CNAG_01428 – Eukaryotic translation initiation factor 5A in Cryptococcus neoformans

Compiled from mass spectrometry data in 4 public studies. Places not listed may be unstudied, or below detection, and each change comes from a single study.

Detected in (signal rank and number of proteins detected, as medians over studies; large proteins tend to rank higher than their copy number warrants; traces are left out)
• cultured cells	rank 79 of 2700 (3 studies, 71 to 83)

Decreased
• DMEM at 37°C and 5% CO2 vs YPD at 30°C, wild type [Cryptococcus neoformans KN99 cells]: 2.9-fold (n=4)

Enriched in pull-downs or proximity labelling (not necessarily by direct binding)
• Dnj4-HA pull-down vs untagged wild-type control [anti-HA pull-downs from Cryptococcus neoformans var. grubii H99 cells grown in YPD]: quantified only in Dnj4-HA bait (n=2)